CHLRE_12g501100v5 TRAM domain-containing protein in Chlamydomonas reinhardtii

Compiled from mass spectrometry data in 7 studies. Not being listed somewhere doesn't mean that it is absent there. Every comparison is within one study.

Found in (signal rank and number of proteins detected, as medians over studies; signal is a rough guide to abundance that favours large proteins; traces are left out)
  cultured cells  rank 2200 of 4400 (6 studies, 1800 to 2400)

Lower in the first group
  Chlamydomonas reinhardtii cells grown photoautotrophically in TP medium (strains CC-124, CC-125 and CC-4375 IFT46::YFP); high light for 24 h vs normal light: 1.5x (n=12)

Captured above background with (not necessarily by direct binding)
  anti-HA pull-downs of plastid ribosomes (uL5c-HA) from Chlamydomonas reinhardtii CC-1690 cells vs anti-HA pull-downs from Chlamydomonas reinhardtii CC-1690 cells without HA-tagged protein; uL5c-HA pull-down vs untagged control, both at 25 °C: 45x (n=3)
  anti-HA pull-downs of plastid ribosomes (uL5c-HA) from Chlamydomonas reinhardtii CC-1690 cells vs anti-HA pull-downs from Chlamydomonas reinhardtii CC-1690 cells without HA-tagged protein; uL5c-HA pull-down vs untagged control, both after 15 min at 40 °C: 4.9x (n=3)